== gnb2 Gnb2 protein, Danio rerio ==

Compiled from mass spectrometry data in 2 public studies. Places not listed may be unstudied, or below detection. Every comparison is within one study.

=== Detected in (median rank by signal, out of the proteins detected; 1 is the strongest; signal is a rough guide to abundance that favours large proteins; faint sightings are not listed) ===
- telencephalon [no. 320 of 700 (1 study)]
- tectum and habenula [no. 370 of 720 (1 study)]
- atrium [no. 2400 of 5300 (1 study)]
- ventricle [no. 2800 of 5000 (1 study)]